## TG 16:0_22:4_22:6

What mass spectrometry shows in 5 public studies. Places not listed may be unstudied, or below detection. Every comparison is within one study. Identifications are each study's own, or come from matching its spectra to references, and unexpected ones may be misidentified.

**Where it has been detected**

basal ganglia (Mus musculus) | 2 studies
cerebellum (Mus musculus) | 2 studies
cerebral cortex (Mus musculus) | 2 studies
hippocampus (Mus musculus) | 2 studies
hypothalamus (Mus musculus) | 2 studies
medulla (Mus musculus) | 2 studies
midbrain (Mus musculus) | 2 studies
olfactory bulb (Mus musculus) | 2 studies
pons (Mus musculus) | 2 studies
thalamus (Mus musculus) | 2 studies
U2OS cells (Homo sapiens) | 1 study
liver (Mus musculus) | 1 study
liver tumor (Mus musculus) | 1 study
bone marrow-derived macrophages (Mus musculus) | 1 study

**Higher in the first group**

LPS plus IFNγ vs untreated [bone marrow-derived macrophages from mice]: 1.6x (n=4)
dimerizer (8 h) vs untreated [human U2OS osteosarcoma cells expressing Dmr-PERK]: 2.1x (n=3)
dimerizer (24 h) vs untreated [human U2OS osteosarcoma cells expressing Dmr-PERK]: 4.2x (n=3)